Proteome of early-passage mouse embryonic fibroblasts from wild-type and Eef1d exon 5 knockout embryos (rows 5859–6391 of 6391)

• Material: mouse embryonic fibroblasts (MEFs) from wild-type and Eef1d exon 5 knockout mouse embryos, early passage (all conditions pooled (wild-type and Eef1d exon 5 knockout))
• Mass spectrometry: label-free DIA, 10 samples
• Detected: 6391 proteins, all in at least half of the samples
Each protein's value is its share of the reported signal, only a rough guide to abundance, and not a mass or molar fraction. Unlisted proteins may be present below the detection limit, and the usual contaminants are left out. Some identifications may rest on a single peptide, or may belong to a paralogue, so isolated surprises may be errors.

• Senp7 [5.4 ppm]
• Get1 [5.4 ppm]
• Stau2 [5.4 ppm]
• Plcg2 [5.4 ppm, seen in 9 of 10]
• Ndufb1 [5.4 ppm]
• Ift172 [5.4 ppm]
• Tsr3 [5.4 ppm]
• Dop1a [5.4 ppm]
• Tmem256 [5.4 ppm]
• Vipas39 [5.4 ppm]
• Setx [5.4 ppm]
• Ap4b1 [5.4 ppm]
• Ehmt1 [5.4 ppm]
• Rusf1 [5.3 ppm]
• Znf516 [5.3 ppm]
• Fignl1 [5.3 ppm, seen in 9 of 10]
• Snx10 [5.3 ppm, seen in 9 of 10]
• rp9 [5.3 ppm, seen in 6 of 10]
• Thnsl1 [5.3 ppm, seen in 9 of 10]
• Wdr90 [5.3 ppm]
• Poc1a [5.3 ppm]
• Otc [5.3 ppm, seen in 5 of 10]
• Ip6k1 [5.3 ppm]
• Serpinb8 [5.3 ppm]
• Emp1 [5.3 ppm, seen in 7 of 10]
• Rnft1 [5.3 ppm, seen in 9 of 10]
• S1pr1 [5.3 ppm, seen in 9 of 10]
• Brd9 [5.2 ppm]
• Gen1 [5.2 ppm]
• Recql4 [5.2 ppm, seen in 7 of 10]
• Srgap1 [5.2 ppm, seen in 9 of 10]
• Gatb [5.2 ppm]
• Cryl1 [5.2 ppm, seen in 9 of 10]
• Irak1 [5.2 ppm, seen in 8 of 10]
• Pigo [5.2 ppm]
• Slc27a1 [5.2 ppm]
• Ccdc117 [5.2 ppm]
• Agrn [5.1 ppm]
• Tpst1 [5.1 ppm]
• Mllt10 [5.1 ppm]
• Mier2 [5.1 ppm]
• Apc [5.1 ppm]
• Rai1 [5.1 ppm]
• Atad5 [5.1 ppm, seen in 7 of 10]
• Ddx59 [5.1 ppm]
• Tpgs1 [5.1 ppm]
• Pard6b [5.1 ppm]
• Cep83 [5.1 ppm]
• Akr1b7 [5.1 ppm]
• Kdm5a [5.1 ppm, seen in 9 of 10]
• Ncoa3 [5 ppm]
• Mmtag2 [5 ppm]
• Dis3l [5 ppm]
• Adh1 [5 ppm, seen in 8 of 10]
• Cd151 [5 ppm]
• Plcl1 [5 ppm]
• Cenpm [5 ppm]
• Gorab [5 ppm]
• Htra1 [5 ppm]
• Fam193b [5 ppm]
• Taf2 [5 ppm, seen in 9 of 10]
• Arntl [5 ppm, seen in 9 of 10]
• Pacs2 [5 ppm, seen in 9 of 10]
• Brd1 [5 ppm]
• Ubtd2 [5 ppm]
• Ibtk [5 ppm, seen in 7 of 10]
• Cgas [5 ppm]
• Pld1 [5 ppm]
• Alg13 [5 ppm]
• Polr3e [4.9 ppm]
• Thumpd2 [4.9 ppm]
• Ints12 [4.9 ppm]
• Galnt3 [4.9 ppm]
• Clcf1 [4.9 ppm]
• Gpn2 [4.9 ppm, seen in 8 of 10]
• Galnt10 [4.9 ppm]
• Ino80 [4.9 ppm]
• Dnmbp [4.9 ppm]
• Usp42 [4.9 ppm]
• Atp6v1e2 [4.9 ppm]
• Itfg2 [4.8 ppm]
• Sugp2 [4.8 ppm]
• Appbp2 [4.8 ppm]
• Tfdp1 [4.8 ppm]
• Ap1g2 [4.8 ppm]
• Rap2a [4.8 ppm, seen in 9 of 10]
• Mfsd2a [4.8 ppm]
• Dnajb5 [4.8 ppm, seen in 6 of 10]
• Trim44 [4.8 ppm, seen in 9 of 10]
• Atpsckmt [4.8 ppm]
• MNCb-2990 [4.8 ppm]
• Trps1 [4.8 ppm]
• Peg3 [4.8 ppm]
• Kctd13 [4.8 ppm, seen in 9 of 10]
• Gpr89 [4.7 ppm]
• Hmces [4.7 ppm]
• Ttyh3 [4.7 ppm]
• Zbtb1 [4.7 ppm]
• Gemin2 [4.7 ppm, seen in 9 of 10]
• Mmadhc [4.7 ppm]
• Mindy2 [4.7 ppm]
• Nfia [4.7 ppm]
• Abcd4 [4.7 ppm]
• Rnf10 [4.7 ppm, seen in 8 of 10]
• Ajuba [4.7 ppm]
• Gpd1 [4.7 ppm, seen in 5 of 10]
• Daglb [4.6 ppm, seen in 6 of 10]
• Inpp5e [4.6 ppm]
• Sphk1 [4.6 ppm, seen in 7 of 10]
• Sort1 [4.6 ppm, seen in 5 of 10]
• Man2a2 [4.6 ppm]
• Ank2 [4.6 ppm]
• Sars2 [4.6 ppm]
• Spred2 [4.6 ppm, seen in 8 of 10]
• Fcf1 [4.6 ppm, seen in 9 of 10]
• Pcp4l1 [4.6 ppm]
• Snx33 [4.6 ppm, seen in 7 of 10]
• Cp [4.6 ppm]
• Epha7 [4.6 ppm, seen in 9 of 10]
• Reck [4.6 ppm]
• Gpsm2 [4.6 ppm]
• Znf800 [4.6 ppm]
• Fam185a [4.6 ppm]
• Znf521 [4.6 ppm]
• Wwp2 [4.6 ppm, seen in 9 of 10]
• Ift140 [4.6 ppm]
• Myo9a [4.6 ppm]
• Dhx57 [4.6 ppm]
• Tep1 [4.5 ppm]
• Ndrg2 [4.5 ppm]
• Sc5d [4.5 ppm]
• Tnfaip1 [4.5 ppm]
• Mtfr2 [4.5 ppm]
• Rgs10 [4.5 ppm]
• Exosc7 [4.5 ppm]
• Mtnd5 [4.5 ppm, seen in 9 of 10]
• Trpm4 [4.5 ppm]
• Txnrd3 [4.5 ppm]
• Tm2d2 [4.5 ppm, seen in 5 of 10]
• Nlgn4l [4.5 ppm]
• Elovl6 [4.5 ppm]
• Cluap1 [4.5 ppm]
• Ric1 [4.4 ppm]
• Chml [4.4 ppm, seen in 7 of 10]
• Arrb1 [4.4 ppm]
• Stxbp4 [4.4 ppm]
• Rhoj [4.4 ppm]
• Mdfic [4.4 ppm]
• Kif13a [4.4 ppm]
• Tmem45a [4.3 ppm]
• Tp53bp2 [4.3 ppm]
• Lrrc14 [4.3 ppm]
• Rmdn1 [4.3 ppm, seen in 9 of 10]
• Dpy30 [4.3 ppm]
• Fam120b [4.3 ppm, seen in 8 of 10]
• Mb21d2 [4.3 ppm]
• Slc10a7 [4.3 ppm]
• Ggps1 [4.2 ppm]
• Rce1 [4.2 ppm]
• Crls1 [4.2 ppm]
• Clcn7 [4.2 ppm, seen in 7 of 10]
• Gmeb2 [4.2 ppm, seen in 6 of 10]
• Kmt2d [4.2 ppm]
• Snx14 [4.1 ppm]
• Tprg1l [4.1 ppm]
• Mon1b [4.1 ppm]
• Cd99l2 [4.1 ppm, seen in 9 of 10]
• Slc36a1 [4.1 ppm]
• Trappc6a [4.1 ppm, seen in 9 of 10]
• Tmem248 [4.1 ppm]
• Tbc1d25 [4.1 ppm, seen in 9 of 10]
• Kdm3a [4.1 ppm]
• Mast4 [4.1 ppm]
• Ttc12 [4.1 ppm]
• Amot [4.1 ppm, seen in 9 of 10]
• Dnajc16 [4.1 ppm, seen in 9 of 10]
• Gse1 [4.1 ppm, seen in 9 of 10]
• Ccnd3 [4 ppm]
• Nagpa [4 ppm, seen in 7 of 10]
• Smim11a [4 ppm, seen in 7 of 10]
• Tbcel [4 ppm]
• Eya2 [4 ppm, seen in 5 of 10]
• Osbpl2 [4 ppm]
• Atn1 [4 ppm, seen in 9 of 10]
• St3gal4 [3.9 ppm]
• Usb1 [3.9 ppm]
• Znf281 [3.9 ppm]
• Rbm45 [3.9 ppm]
• Ift46 [3.9 ppm]
• Prodh [3.9 ppm, seen in 9 of 10]
• Crim1 [3.9 ppm, seen in 7 of 10]
• Lrp6 [3.9 ppm, seen in 9 of 10]
• Gpr180 [3.9 ppm]
• Slco3a1 [3.9 ppm]
• Irs2 [3.9 ppm]
• Mustn1 [3.9 ppm, seen in 6 of 10]
• Ash1l [3.9 ppm, seen in 9 of 10]
• Krt18 [3.9 ppm, seen in 6 of 10]
• Plekha2 [3.9 ppm, seen in 9 of 10]
• Spindoc [3.8 ppm]
• Penk [3.8 ppm, seen in 6 of 10]
• Helz [3.8 ppm]
• Tbp [3.8 ppm]
• Fez1 [3.8 ppm]
• Nubp1 [3.8 ppm]
• Zfyve27 [3.8 ppm, seen in 8 of 10]
• Ccnb2 [3.8 ppm]
• Fbxo5 [3.8 ppm, seen in 9 of 10]
• Scai [3.8 ppm]
• Polr3k [3.8 ppm]
• Atg4c [3.8 ppm]
• Mfap3 [3.8 ppm, seen in 8 of 10]
• Eral1 [3.7 ppm, seen in 9 of 10]
• Tapbp [3.7 ppm]
• Mrps36 [3.7 ppm]
• Ap4e1 [3.7 ppm]
• Osbpl6 [3.7 ppm, seen in 6 of 10]
• Sipa1l2 [3.7 ppm]
• Loxl2 [3.7 ppm]
• Avpr1a [3.7 ppm, seen in 8 of 10]
• Klc4 [3.7 ppm]
• Nlrx1 [3.7 ppm, seen in 9 of 10]
• Ftcd [3.7 ppm, seen in 8 of 10]
• Slc39a1 [3.7 ppm]
• Pfkfb1 [3.7 ppm]
• Armc5 [3.7 ppm]
• Prr14 [3.7 ppm]
• Zzz3 [3.6 ppm, seen in 9 of 10]
• Tle1 [3.6 ppm]
• Rrm2b [3.6 ppm]
• Lama2 [3.6 ppm]
• Kif18b [3.6 ppm, seen in 9 of 10]
• Fbxo2 [3.6 ppm, seen in 9 of 10]
• Cep350 [3.5 ppm]
• Cep97 [3.5 ppm]
• Dhrsx [3.5 ppm]
• Nsrp1 [3.5 ppm]
• Bet1l [3.5 ppm]
• Bcl9 [3.5 ppm, seen in 9 of 10]
• Fhdc1 [3.5 ppm]
• Atg4a [3.5 ppm]
• Pot1 [3.5 ppm]
• Tgoln1 [3.5 ppm, seen in 9 of 10]
• Znf330 [3.5 ppm]
• Fam118a [3.5 ppm, seen in 9 of 10]
• Pstk [3.5 ppm, seen in 6 of 10]
• Fuom [3.5 ppm]
• Sgf29 [3.5 ppm]
• Coro1a [3.5 ppm]
• Rabif [3.4 ppm, seen in 9 of 10]
• Cpped1 [3.4 ppm, seen in 9 of 10]
• Pcif1 [3.4 ppm]
• Znf687 [3.4 ppm, seen in 9 of 10]
• Adnp2 [3.4 ppm]
• Ypel5 [3.4 ppm]
• Cacnb3 [3.4 ppm, seen in 8 of 10]
• Fem1c [3.4 ppm, seen in 7 of 10]
• Acot1 [3.4 ppm, seen in 8 of 10]
• Ccndbp1 [3.4 ppm]
• Mtif2 [3.4 ppm]
• Clmp [3.3 ppm]
• Mettl14 [3.3 ppm, seen in 9 of 10]
• Ift20 [3.3 ppm]
• Atp8b2 [3.3 ppm]
• Mcrs1 [3.3 ppm]
• Katna1 [3.3 ppm, seen in 5 of 10]
• Prorp [3.3 ppm, seen in 5 of 10]
• Ttyh2 [3.3 ppm]
• Tent4b [3.3 ppm]
• Hmgn3 [3.3 ppm]
• Kansl2 [3.3 ppm]
• Cpn1 [3.3 ppm]
• Hsdl1 [3.3 ppm, seen in 8 of 10]
• Maml1 [3.3 ppm]
• Fxyd5 [3.3 ppm]
• Bbx [3.2 ppm, seen in 8 of 10]
• Slc30a1 [3.2 ppm]
• Nipa2 [3.2 ppm]
• Creld1 [3.2 ppm, seen in 9 of 10]
• Xylb [3.2 ppm]
• Mark1 [3.2 ppm]
• Saraf [3.2 ppm]
• Stat5a [3.2 ppm]
• Mef2a [3.2 ppm, seen in 9 of 10]
• Ckap2l [3.2 ppm]
• Mtmr12 [3.2 ppm, seen in 8 of 10]
• Tiam2 [3.2 ppm, seen in 9 of 10]
• Ccdc137 [3.2 ppm]
• Ccdc9b [3.2 ppm]
• Fyn [3.1 ppm, seen in 6 of 10]
• Rest [3.1 ppm]
• Ankrd49 [3.1 ppm]
• Adgrl1 [3.1 ppm]
• Znf608 [3.1 ppm]
• Cx3cl1 [3.1 ppm, seen in 6 of 10]
• Gabpb1 [3.1 ppm, seen in 6 of 10]
• Scara3 [3.1 ppm, seen in 9 of 10]
• Ercc6 [3.1 ppm]
• Slc29a3 [3.1 ppm]
• Lcp1 [3.1 ppm]
• Twsg1 [3.1 ppm]
• Chmp2a [3.1 ppm, seen in 6 of 10]
• Actr5 [3.1 ppm]
• Dffa [3.1 ppm]
• Dipk1b [3.1 ppm]
• Fcgrt [3.1 ppm, seen in 5 of 10]
• Bap1 [3.1 ppm, seen in 9 of 10]
• Slc25a40 [3.1 ppm]
• Txnrd2 [3.1 ppm]
• Cbfa2t2 [3 ppm]
• Tp53rk [3 ppm]
• Habp4 [3 ppm]
• Nek4 [2.9 ppm]
• Znrf1 [2.9 ppm, seen in 6 of 10]
• Nek1 [2.9 ppm, seen in 9 of 10]
• Cenpu [2.9 ppm, seen in 8 of 10]
• Nckap5l [2.9 ppm]
• Usp13 [2.9 ppm]
• Dsn1 [2.9 ppm]
• Yipf6 [2.9 ppm]
• Cfb [2.9 ppm]
• Pcdh18 [2.9 ppm, seen in 8 of 10]
• Abcc5 [2.9 ppm]
• Nek3 [2.9 ppm, seen in 9 of 10]
• Abcd1 [2.9 ppm, seen in 9 of 10]
• Sema3e [2.9 ppm, seen in 8 of 10]
• Siva1 [2.8 ppm, seen in 6 of 10]
• Rspo2 [2.8 ppm]
• Trpv2 [2.8 ppm]
• Fbxl19 [2.8 ppm, seen in 6 of 10]
• Rnf4 [2.8 ppm]
• Lrch4 [2.8 ppm, seen in 8 of 10]
• Lmbrd2 [2.8 ppm, seen in 9 of 10]
• Entpd5 [2.8 ppm]
• Atxn1 [2.8 ppm]
• Shprh [2.8 ppm]
• Sephs2 [2.7 ppm, seen in 9 of 10]
• Tubal3 [2.7 ppm, seen in 8 of 10]
• Bmpr1a [2.7 ppm, seen in 8 of 10]
• C1galt1 [2.7 ppm, seen in 7 of 10]
• Egr1 [2.7 ppm]
• Evl [2.7 ppm]
• Pcnx3 [2.7 ppm]
• Plekha1 [2.7 ppm, seen in 9 of 10]
• Znf830 [2.7 ppm]
• Fahd1 [2.7 ppm, seen in 5 of 10]
• Rmnd5a [2.6 ppm]
• Rad17 [2.6 ppm, seen in 7 of 10]
• Ssbp2 [2.6 ppm]
• Cnep1r1 [2.5 ppm]
• Bsdc1 [2.5 ppm, seen in 9 of 10]
• Slc4a10 [2.5 ppm]
• Iftap [2.5 ppm, seen in 8 of 10]
• Rgl2 [2.5 ppm]
• Cep41 [2.5 ppm, seen in 7 of 10]
• Mapre3 [2.5 ppm, seen in 7 of 10]
• Slx4 [2.5 ppm]
• Plekho1 [2.4 ppm, seen in 8 of 10]
• Acsm1 [2.4 ppm, seen in 5 of 10]
• Mrgbp [2.4 ppm]
• Rgs3 [2.4 ppm]
• Nudt7 [2.4 ppm, seen in 7 of 10]
• Xpa [2.4 ppm]
• Panx1 [2.4 ppm]
• Btbd9 [2.4 ppm]
• Gdpgp1 [2.4 ppm, seen in 7 of 10]
• Prxl2a [2.3 ppm, seen in 6 of 10]
• Tlk1 [2.3 ppm]
• Edrf1 [2.3 ppm]
• Ap5z1 [2.3 ppm]
• Slbp [2.3 ppm, seen in 9 of 10]
• Sft2d2 [2.3 ppm, seen in 7 of 10]
• Rmnd5b [2.3 ppm]
• Slc25a30 [2.3 ppm]
• Ptprz1 [2.3 ppm, seen in 7 of 10]
• Simc1 [2.3 ppm, seen in 6 of 10]
• Tmem132a [2.3 ppm, seen in 5 of 10]
• Cep20 [2.2 ppm, seen in 5 of 10]
• C2cd2 [2.2 ppm, seen in 9 of 10]
• Tcf4 [2.2 ppm, seen in 5 of 10]
• Borcs6 [2.2 ppm]
• Gpr39 [2.2 ppm, seen in 7 of 10]
• Mif4gd [2.2 ppm, seen in 7 of 10]
• Fancd2 [2.2 ppm, seen in 6 of 10]
• Rad9a [2.2 ppm]
• Jade1 [2.2 ppm]
• Eef2kmt [2.2 ppm]
• Ano1 [2.2 ppm, seen in 5 of 10]
• Ca5b [2.1 ppm, seen in 7 of 10]
• Vat1l [2.1 ppm, seen in 7 of 10]
• Stambp [2.1 ppm]
• Med7 [2.1 ppm, seen in 9 of 10]
• Nktr [2.1 ppm]
• Zfhx4 [2.1 ppm]
• Mt1 [2.1 ppm]
• Mynn [2.1 ppm]
• Relt [2 ppm]
• Agtpbp1 [2 ppm]
• Mpnd [2 ppm, seen in 8 of 10]
• Ube2t [2 ppm]
• Tmsb4x [2 ppm, seen in 8 of 10]
• Atp1a3 [2 ppm, seen in 6 of 10]
• Mms22l [2 ppm, seen in 7 of 10]
• Zdhhc21 [2 ppm]
• Ptp4a1 [2 ppm, seen in 9 of 10]
• Ier5 [2 ppm, seen in 8 of 10]
• Arhgap22 [1.9 ppm]
• Med29 [1.9 ppm, seen in 5 of 10]
• Lrrc8e [1.9 ppm, seen in 8 of 10]
• Maf1 [1.9 ppm]
• Ptdss1 [1.9 ppm, seen in 7 of 10]
• Atp13a3 [1.9 ppm, seen in 9 of 10]
• Rnf19b [1.9 ppm]
• Kdm6a [1.9 ppm]
• Fas [1.9 ppm]
• Igfbp2 [1.9 ppm]
• Rnpc3 [1.9 ppm, seen in 8 of 10]
• Ugt2b17 [1.9 ppm, seen in 6 of 10]
• Midn [1.9 ppm, seen in 9 of 10]
• Ube2q1 [1.9 ppm, seen in 5 of 10]
• Plaat3 [1.9 ppm]
• Entpd6 [1.9 ppm, seen in 9 of 10]
• Phf12 [1.8 ppm]
• Nek8 [1.8 ppm, seen in 6 of 10]
• Sirt5 [1.8 ppm, seen in 6 of 10]
• Angel2 [1.8 ppm]
• Ift81 [1.8 ppm]
• Kif21b [1.8 ppm]
• Cfap298 [1.8 ppm]
• Ptgr2 [1.8 ppm, seen in 9 of 10]
• Nhp2 [1.8 ppm]
• Ofd1 [1.7 ppm, seen in 7 of 10]
• Hpd [1.7 ppm, seen in 7 of 10]
• Rnf34 [1.7 ppm, seen in 8 of 10]
• Pole4 [1.7 ppm]
• Msl3 [1.7 ppm, seen in 8 of 10]
• Bnc2 [1.7 ppm, seen in 6 of 10]
• Gstm6 [1.7 ppm]
• Rnf135 [1.7 ppm]
• Mfsd3 [1.7 ppm, seen in 5 of 10]
• Mlycd [1.7 ppm, seen in 7 of 10]
• Kmt2b [1.7 ppm]
• Cradd [1.7 ppm, seen in 8 of 10]
• Znf106 [1.6 ppm, seen in 8 of 10]
• Cbx6 [1.6 ppm]
• Ndst2 [1.6 ppm, seen in 7 of 10]
• Cend1 [1.6 ppm]
• Alg14 [1.6 ppm, seen in 8 of 10]
• Dus1l [1.6 ppm, seen in 6 of 10]
• Ctcf [1.6 ppm, seen in 8 of 10]
• Efnb2 [1.6 ppm]
• Rtn4ip1 [1.5 ppm, seen in 7 of 10]
• Pgap4 [1.5 ppm, seen in 9 of 10]
• Vangl1 [1.5 ppm, seen in 8 of 10]
• Naprt [1.5 ppm, seen in 5 of 10]
• Samd1 [1.5 ppm]
• Micu3 [1.5 ppm, seen in 8 of 10]
• Jade3 [1.4 ppm]
• Zfpl1 [1.4 ppm, seen in 6 of 10]
• Mbtd1 [1.4 ppm, seen in 7 of 10]
• Traf6 [1.4 ppm, seen in 6 of 10]
• Cebpd [1.4 ppm, seen in 7 of 10]
• Stk4 [1.4 ppm, seen in 8 of 10]
• Sac3d1 [1.3 ppm, seen in 9 of 10]
• Fam110b [1.3 ppm, seen in 9 of 10]
• Usf2 [1.3 ppm]
• Lsm7 [1.3 ppm, seen in 6 of 10]
• Birc2 [1.3 ppm, seen in 8 of 10]
• Wdtc1 [1.3 ppm]
• Mllt11 [1.3 ppm, seen in 9 of 10]
• Cdk5rap1 [1.3 ppm, seen in 9 of 10]
• Cmtm4 [1.3 ppm, seen in 5 of 10]
• Ackr3 [1.3 ppm, seen in 8 of 10]
• C1qtnf3 [1.2 ppm, seen in 9 of 10]
• Aig1 [1.2 ppm]
• Pigq [1.2 ppm, seen in 8 of 10]
• Ccdc91 [1.2 ppm, seen in 9 of 10]
• Epha4 [1.2 ppm, seen in 8 of 10]
• Znf280d [1.2 ppm]
• Gpc3 [1.1 ppm]
• Lzts2 [1.1 ppm, seen in 9 of 10]
• Ttc17 [1.1 ppm, seen in 8 of 10]
• Abhd17c [1.1 ppm, seen in 6 of 10]
• Cenpc [1.1 ppm]
• Plcb1 [1.1 ppm, seen in 9 of 10]
• Osbpl10 [1 ppm, seen in 8 of 10]
• Tubgcp6 [1 ppm, seen in 6 of 10]
• Gfra1 [1 ppm, seen in 6 of 10]
• Mettl15 [1 ppm]
• Acd [1 ppm]
• Unk [1 ppm, seen in 7 of 10]
• E2f3 [1 ppm, seen in 7 of 10]
• Pms2 [0.94 ppm, seen in 7 of 10]
• Nfyc [0.94 ppm, seen in 5 of 10]
• Mib2 [0.94 ppm, seen in 9 of 10]
• Atrnl1 [0.92 ppm, seen in 9 of 10]
• Cdkn2a [0.89 ppm]
• Rps6kc1 [0.86 ppm, seen in 6 of 10]
• Znf787 [0.85 ppm]
• Sh3rf1 [0.83 ppm, seen in 5 of 10]
• Klhdc10 [0.8 ppm, seen in 9 of 10]
• Adgrl3 [0.77 ppm, seen in 9 of 10]
• Slc20a2 [0.73 ppm, seen in 9 of 10]
• Wwox [0.72 ppm, seen in 8 of 10]
• Arrdc3 [0.71 ppm, seen in 6 of 10]
• Fundc1 [0.71 ppm, seen in 5 of 10]
• Ifih1 [0.7 ppm, seen in 7 of 10]
• Zfyve26 [0.68 ppm]
• Tasor2 [0.64 ppm, seen in 7 of 10]
• Kmt5a [0.62 ppm, seen in 5 of 10]
• Tbx5 [0.62 ppm, seen in 7 of 10]
• Stard3 [0.62 ppm, seen in 7 of 10]
• Slc30a4 [0.62 ppm, seen in 5 of 10]
• Foxp1 [0.61 ppm, seen in 5 of 10]
• Sesn1 [0.6 ppm, seen in 8 of 10]
• Tomm7 [0.56 ppm, seen in 5 of 10]
• Thap12 [0.55 ppm, seen in 5 of 10]
• Gtf2h1 [0.55 ppm, seen in 6 of 10]
• Nme3 [0.53 ppm, seen in 5 of 10]
• Cdk2ap1 [0.49 ppm, seen in 5 of 10]
• Rspry1 [0.48 ppm, seen in 5 of 10]
• Vldlr [0.47 ppm, seen in 8 of 10]
• Bex3 [0.43 ppm, seen in 6 of 10]
• Cep162 [0.43 ppm, seen in 5 of 10]
• Dgkd [0.4 ppm, seen in 5 of 10]
• Trim41 [0.37 ppm, seen in 7 of 10]
• PcgF3 [0.36 ppm, seen in 5 of 10]
• Krcc1 [0.36 ppm, seen in 6 of 10]
• Tmem201 [0.31 ppm, seen in 7 of 10]
• Adra2a [0.31 ppm, seen in 5 of 10]
• Dtna [0.31 ppm, seen in 7 of 10]
• Cenpt [0.21 ppm, seen in 5 of 10]
• Llph [0.18 ppm, seen in 5 of 10]